## Proteome of control mouse oocytes (1 to 248 of 1986)

Oocytes were collected from control mice and their whole protein content was measured. They are the comparison group for a study of oocytes lacking UBA3, the catalytic subunit of the enzyme that activates the ubiquitin-like protein NEDD8 so it can be attached to target proteins (NEDDylation). The oocyte is a very large cell that stockpiles maternal proteins to support early embryonic development.

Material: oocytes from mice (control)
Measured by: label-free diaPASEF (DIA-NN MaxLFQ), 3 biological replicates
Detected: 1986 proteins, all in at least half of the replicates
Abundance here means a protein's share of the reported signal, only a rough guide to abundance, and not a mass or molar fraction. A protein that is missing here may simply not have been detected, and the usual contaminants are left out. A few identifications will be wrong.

Gene name	Protein	Share (ppm)	Found in
Zp3	Zona pellucida sperm-binding protein 3	53000	3/3
Ubb/Ubc/Rps27a/…	Polyubiquitin-B	40000	3/3
Ldhb	L-lactate dehydrogenase B chain	27000	3/3
Padi6	Inactive protein-arginine deiminase type-6	23000	3/3
Zp2	Zona pellucida sperm-binding protein 2	21000	3/3
Nlrp5	NACHT, LRR and PYD domains-containing protein 5	17000	3/3
Tmsb10	Thymosin beta-10	16000	3/3
Ooep	Oocyte-expressed protein homolog	15000	3/3
Nudt5	ADP-sugar pyrophosphatase	14000	3/3
Sod1	Superoxide dismutase [Cu-Zn]	12000	3/3
Actb	Actin, cytoplasmic 1	12000	3/3
Hsp90aa1	Heat shock protein HSP 90-alpha	12000	3/3
Skp1	S-phase kinase-associated protein 1	11000	3/3
Nlrp14	NACHT, LRR and PYD domains-containing protein 14	10000	3/3
Uchl1	Ubiquitin carboxyl-terminal hydrolase isozyme L1	9600	3/3
Tuba4a	Tubulin alpha-4A chain	8900	3/3
Hnrnpa2b1	Heterogeneous nuclear ribonucleoproteins A2/B1	8900	3/3
Zp1	Zona pellucida sperm-binding protein 1	8800	3/3
Tuba1b/Tuba1c	Tubulin alpha-1B chain	8600	3/3
Pkm	Pyruvate kinase PKM	8500	3/3
Tpt1	Translationally-controlled tumor protein	7600	3/3
Ybx2	Y-box-binding protein 2	7200	3/3
Tle6	Transducin-like enhancer protein 6	7000	3/3
Gyg1	Glycogenin-1	6900	3/3
Gapdh	Glyceraldehyde-3-phosphate dehydrogenase	6400	3/3
Gdpd1	Lysophospholipase D GDPD1	5700	3/3
Khdc3	KH domain-containing protein 3	5500	3/3
Cltc	Clathrin heavy chain 1	5500	3/3
Hsp90b1	Endoplasmin	5300	3/3
Ran	GTP-binding nuclear protein Ran	5300	3/3
Ywhaz	14-3-3 protein zeta/delta	5100	3/3
Eef1a1	Elongation factor 1-alpha 1	5000	3/3
Akr1b1	Aldo-keto reductase family 1 member B1	4600	3/3
Hspa8	Heat shock cognate 71 kDa protein	4600	3/3
Tubb4a	Tubulin beta-4A chain	4300	3/3
Uhrf1	E3 ubiquitin-protein ligase UHRF1	4200	3/3
Calr	Calreticulin	4200	3/3
Npm2	Nucleoplasmin-2	4200	3/3
G6pdx	Glucose-6-phosphate 1-dehydrogenase X	4200	3/3
Mtmr14	Phosphatidylinositol-3,5-bisphosphate 3-phosphatase MTMR14	4100	3/3
Mdh2	Malate dehydrogenase, mitochondrial	4100	3/3
Pdia3	Protein disulfide-isomerase A3	4000	3/3
Prdx1	Peroxiredoxin-1	4000	3/3
Pebp1	Phosphatidylethanolamine-binding protein 1	3900	3/3
Flad1	FAD synthase	3800	3/3
Rdx	Radixin	3700	3/3
P4hb	Protein disulfide-isomerase	3700	3/3
Tubb2a	Tubulin beta-2A chain	3600	3/3
Nlrp4f	NACHT, LRR and PYD domains-containing protein 4F	3400	3/3
Spin1	Spindlin-1	3400	3/3
Ywhae	14-3-3 protein epsilon	3300	3/3
Ddb1	DNA damage-binding protein 1	3200	3/3
Dnmt1	DNA (cytosine-5)-methyltransferase 1	3100	3/3
Aldh9a1	4-trimethylaminobutyraldehyde dehydrogenase	3100	3/3
Pecr	Peroxisomal trans-2-enoyl-CoA reductase	3100	3/3
Nap1l4	Nucleosome assembly protein 1-like 4	3100	3/3
Tubb5	Tubulin beta-5 chain	3100	3/3
Akr1a1	Aldo-keto reductase family 1 member A1	3000	3/3
Oas1d	Inactive 2'-5'-oligoadenylate synthase 1D	2800	3/3
Ywhaq	14-3-3 protein theta	2800	3/3
Lamtor5	Ragulator complex protein LAMTOR5	2700	3/3
Otub1	Ubiquitin thioesterase OTUB1	2700	3/3
Pla2g4c	Cytosolic phospholipase A2 gamma	2700	3/3
Astl	Astacin-like metalloendopeptidase	2700	3/3
Gstp1	Glutathione S-transferase P 1	2600	3/3
Miox	Inositol oxygenase	2500	3/3
Bpgm	Bisphosphoglycerate mutase	2500	3/3
Prdx2	Peroxiredoxin-2	2500	3/3
Ada	Adenosine deaminase	2500	3/3
Atp5f1b	ATP synthase F(1) complex catalytic subunit beta, mitochondrial	2400	3/3
Eef1b	Elongation factor 1-beta	2400	3/3
Nlrp9b	NACHT, LRR and PYD domains-containing protein 9B	2400	3/3
Oas1c	Inactive 2'-5' oligoadenylate synthetase 1C	2400	3/3
Atp5f1a	ATP synthase F(1) complex subunit alpha, mitochondrial	2300	3/3
Dld	Dihydrolipoyl dehydrogenase, mitochondrial	2200	3/3
Gdi2	Rab GDP dissociation inhibitor beta	2100	3/3
Pabpc1	Polyadenylate-binding protein 1	2000	3/3
Hsp90ab1	Heat shock protein HSP 90-beta	2000	3/3
Naca	Nascent polypeptide-associated complex subunit alpha, muscle-specific form	2000	3/3
Daglb	Diacylglycerol lipase-beta	2000	3/3
Lsm14b	Protein LSM14 homolog B	1900	3/3
Uba1	Ubiquitin-like modifier-activating enzyme 1	1900	3/3
Eef1d	Elongation factor 1-delta	1900	3/3
Eef2	Elongation factor 2	1800	3/3
Pgs1	CDP-diacylglycerol--glycerol-3-phosphate 3-phosphatidyltransferase, mitochondrial	1800	3/3
Aldh2	Aldehyde dehydrogenase, mitochondrial	1800	3/3
Clu	Clusterin	1800	3/3
Hspd1	60 kDa heat shock protein, mitochondrial	1800	3/3
Rpn1	Dolichyl-diphosphooligosaccharide--protein glycosyltransferase subunit 1	1800	3/3
Nedd8	Ubiquitin-like protein NEDD8	1800	3/3
Rbpms2	RNA-binding protein with multiple splicing 2	1800	3/3
Hspa4	Heat shock 70 kDa protein 4	1700	3/3
Tubb6	Tubulin beta-6 chain	1700	2/3
Dnm1l	Dynamin-1-like protein	1700	3/3
Aldh7a1	Alpha-aminoadipic semialdehyde dehydrogenase	1700	3/3
H3-5/H3c1/H3c2/…	Histone H3.3C	1600	3/3
Cul1	Cullin-1	1600	3/3
Arf5	ADP-ribosylation factor 5	1600	3/3
Arl8b	ADP-ribosylation factor-like protein 8B	1600	3/3
Nlrp4b	NACHT, LRR and PYD domains-containing protein 4B	1600	3/3
Gps1	COP9 signalosome complex subunit 1	1600	3/3
Adss2	Adenylosuccinate synthetase isozyme 2	1600	3/3
Ywhag	14-3-3 protein gamma	1500	3/3
Bmp15	Bone morphogenetic protein 15	1500	3/3
H2bc1	Histone H2B type 1-A	1500	3/3
Gstm5	Glutathione S-transferase Mu 5	1500	3/3
Plaa	Phospholipase A-2-activating protein	1400	3/3
Anxa6	Annexin A6	1400	3/3
Dynll2	Dynein light chain 2, cytoplasmic	1400	3/3
Hspa5	Endoplasmic reticulum chaperone BiP	1400	3/3
Ldhc	L-lactate dehydrogenase C chain	1400	3/3
Nsf	Vesicle-fusing ATPase	1400	3/3
Gstt2	Glutathione S-transferase theta-2	1300	3/3
Ckb	Creatine kinase B-type	1300	3/3
Zbed3	Zinc finger BED domain-containing protein 3	1300	3/3
Mvp	Major vault protein	1300	3/3
Ybx3	Y-box-binding protein 3	1300	3/3
Acat1	Acetyl-CoA acetyltransferase, mitochondrial	1300	3/3
Rps18	Small ribosomal subunit protein uS13	1300	3/3
Stip1	Stress-induced-phosphoprotein 1	1300	3/3
Carhsp1	Calcium-regulated heat stable protein 1	1300	3/3
Fkbp4	Peptidyl-prolyl cis-trans isomerase FKBP4	1200	3/3
Ddx6	Probable ATP-dependent RNA helicase DDX6	1200	3/3
Pfn1	Profilin-1	1200	3/3
Aass	Alpha-aminoadipic semialdehyde synthase, mitochondrial	1200	3/3
Cdk5	Cyclin-dependent kinase 5	1200	3/3
Pdcd5	Programmed cell death protein 5	1100	3/3
Lcp1	Plastin-2	1100	3/3
Rps13	Small ribosomal subunit protein uS15	1100	3/3
Tacc3	Transforming acidic coiled-coil-containing protein 3	1100	3/3
Nsfl1c	NSFL1 cofactor p47	1100	3/3
Fam151a	Protein FAM151A	1100	3/3
H2ax	Histone H2AX	1100	3/3
Tuba3a	Tubulin alpha-3 chain	1100	3/3
Nudc	Nuclear migration protein nudC	1100	3/3
Fis1	Mitochondrial fission 1 protein	1100	3/3
Eef1g	Elongation factor 1-gamma	1100	3/3
Rpl3	Large ribosomal subunit protein uL3	1100	3/3
Ndufa4	Cytochrome c oxidase subunit NDUFA4	1100	3/3
Hbb-b1	Hemoglobin subunit beta-1	1100	3/3
Vcp	Transitional endoplasmic reticulum ATPase	1100	3/3
Tmed9	Transmembrane emp24 domain-containing protein 9	1000	3/3
Gbf1	Golgi-specific brefeldin A-resistance guanine nucleotide exchange factor 1	1000	3/3
Hnrnpa3	Heterogeneous nuclear ribonucleoprotein A3	1000	3/3
Ddx19a	ATP-dependent RNA helicase DDX19A	1000	3/3
Hpcal1	Hippocalcin-like protein 1	1000	3/3
Ap1b1	AP-1 complex subunit beta-1	1000	3/3
Ubqln1	Ubiquilin-1	980	3/3
Paox	Peroxisomal N(1)-acetyl-spermine/spermidine oxidase	980	3/3
Cct5	T-complex protein 1 subunit epsilon	960	3/3
Gdf9	Growth/differentiation factor 9	960	3/3
Rufy1	RUN and FYVE domain-containing protein 1	950	3/3
Nexn	Nexilin	940	3/3
Tpd52	Tumor protein D52	920	3/3
Rpsa	Small ribosomal subunit protein uS2	900	3/3
Dbi	Acyl-CoA-binding protein	900	3/3
Cand1	Cullin-associated NEDD8-dissociated protein 1	900	3/3
Txndc5	Thioredoxin domain-containing protein 5	900	3/3
Gpi	Glucose-6-phosphate isomerase	890	3/3
Cyb5r3	NADH-cytochrome b5 reductase 3	890	3/3
Rab7a	Ras-related protein Rab-7a	890	3/3
Prdx5	Peroxiredoxin-5, mitochondrial	890	3/3
Vps26a	Vacuolar protein sorting-associated protein 26A	890	3/3
Idh3a	Isocitrate dehydrogenase [NAD] subunit alpha, mitochondrial	890	3/3
Ly75	Lymphocyte antigen 75	880	3/3
Vps53	Vacuolar protein sorting-associated protein 53 homolog	870	3/3
Ndufv1	NADH dehydrogenase [ubiquinone] flavoprotein 1, mitochondrial	870	3/3
C1qbp	Complement component 1 Q subcomponent-binding protein, mitochondrial	860	3/3
Myl6	Myosin light polypeptide 6	860	3/3
Apeh	Acylamino-acid-releasing enzyme	860	3/3
Marchf5	E3 ubiquitin-protein ligase MARCHF5	860	3/3
Acbd3	Golgi resident protein GCP60	850	3/3
Eif4a1	Eukaryotic initiation factor 4A-I	850	3/3
Scfd1	Sec1 family domain-containing protein 1	840	3/3
Ddx3x	ATP-dependent RNA helicase DDX3X	830	3/3
Cox4i1	Cytochrome c oxidase subunit 4 isoform 1, mitochondrial	830	3/3
Lrpap1	Alpha-2-macroglobulin receptor-associated protein	820	3/3
Vapa	Vesicle-associated membrane protein-associated protein A	810	3/3
Gda	Guanine deaminase	800	3/3
Ak4	Adenylate kinase 4, mitochondrial	800	3/3
Actn4	Alpha-actinin-4	800	3/3
Cs	Citrate synthase, mitochondrial	780	3/3
Tmed10	Transmembrane emp24 domain-containing protein 10	780	3/3
Rpl4	Large ribosomal subunit protein uL4	770	3/3
Fabp5	Fatty acid-binding protein 5	770	3/3
Tcp1	T-complex protein 1 subunit alpha	770	3/3
Uchl3	Ubiquitin carboxyl-terminal hydrolase isozyme L3	760	3/3
Mtpn	Myotrophin	760	3/3
Pccb	Propionyl-CoA carboxylase beta chain, mitochondrial	760	3/3
Qars1	Glutamine--tRNA ligase	760	3/3
Rab1b	Ras-related protein Rab-1B	750	3/3
Cct4	T-complex protein 1 subunit delta	750	3/3
Lyplal1	Lysophospholipase-like protein 1	740	3/3
Aldoa	Fructose-bisphosphate aldolase A	740	3/3
Fdft1	Squalene synthase	740	3/3
Rpl18	Large ribosomal subunit protein eL18	730	3/3
Cdc42	Cell division control protein 42 homolog	730	3/3
Hdlbp	Vigilin	730	3/3
Rps15a	Small ribosomal subunit protein uS8	720	3/3
Myh9	Myosin-9	720	3/3
Cops4	COP9 signalosome complex subunit 4	710	3/3
Hyou1	Hypoxia up-regulated protein 1	700	3/3
Vdac3	Non-selective voltage-gated ion channel VDAC3	700	3/3
Hsph1	Heat shock protein 105 kDa	700	3/3
Pafah1b3	Platelet-activating factor acetylhydrolase IB subunit alpha1	700	3/3
Ppp2r1a	Serine/threonine-protein phosphatase 2A 65 kDa regulatory subunit A alpha isoform	690	3/3
Lamb1	Laminin subunit beta-1	690	3/3
Igf2bp2	Insulin-like growth factor 2 mRNA-binding protein 2	690	3/3
Cryl1	Lambda-crystallin homolog	690	3/3
Atp6v1h	V-type proton ATPase subunit H	680	3/3
Nlrp4a	NACHT, LRR and PYD domains-containing protein 4A	680	3/3
Gnpda2	Glucosamine-6-phosphate deaminase 2	660	3/3
Ogdh	2-oxoglutarate dehydrogenase complex component E1	660	3/3
Rab3gap2	Rab3 GTPase-activating protein non-catalytic subunit	640	3/3
Canx	Calnexin	640	3/3
Cops5	COP9 signalosome complex subunit 5	640	3/3
Cul4b	Cullin-4B	630	3/3
Rps9	Small ribosomal subunit protein uS4	630	3/3
Nucb1	Nucleobindin-1	620	3/3
Immt	MICOS complex subunit Mic60	620	3/3
Upf1	Regulator of nonsense transcripts 1	610	3/3
Rab11b/Rab11a	Ras-related protein Rab-11B	610	3/3
Cse1l	Exportin-2	610	3/3
Hsbp1	Heat shock factor-binding protein 1	600	3/3
Ogfr	Opioid growth factor receptor	600	2/3
Lonp1	Lon protease homolog, mitochondrial	600	3/3
Uggt1	UDP-glucose:glycoprotein glucosyltransferase 1	600	3/3
Pdcd6ip	Programmed cell death 6-interacting protein	600	3/3
Phb2	Prohibitin-2	600	3/3
Fbp1	Fructose-1,6-bisphosphatase 1	600	3/3
Psmd5	26S proteasome non-ATPase regulatory subunit 5	590	3/3
Eif4e1b	Eukaryotic translation initiation factor 4E type 1B	590	3/3
Txndc12	Thioredoxin domain-containing protein 12	590	3/3
Tpd52l2	Tumor protein D54	590	3/3
Cp	Ceruloplasmin	590	3/3
Eif4enif1	Eukaryotic translation initiation factor 4E transporter	580	3/3
Atp5pd	ATP synthase peripheral stalk subunit d, mitochondrial	580	3/3
Eif5	Eukaryotic translation initiation factor 5	580	3/3
Rpl8	Large ribosomal subunit protein uL2	580	3/3
Ipo5	Importin-5	580	3/3
Rps3a	Small ribosomal subunit protein eS1	580	3/3
Hnrnpa1	Heterogeneous nuclear ribonucleoprotein A1	570	3/3
Cpeb1	Cytoplasmic polyadenylation element-binding protein 1	570	3/3
Acox3	Peroxisomal acyl-coenzyme A oxidase 3	570	3/3
Rad23b	UV excision repair protein RAD23 homolog B	570	3/3
Myo1b	Unconventional myosin-Ib	570	3/3
Txn	Thioredoxin	560	3/3
Flnb	Filamin-B	560	3/3

The three zona pellucida glycoproteins (Zp1, Zp2, Zp3), which form the egg's protective coat, rank among the most abundant proteins. So do core members of the subcortical maternal complex, namely Padi6, Nlrp5, Ooep, Tle6 and Khdc3, along with other maternal-effect proteins such as Nlrp14, Npm2 and Ybx2. Uchl1 is also prominent, a deubiquitinating enzyme known to be plentiful in oocytes.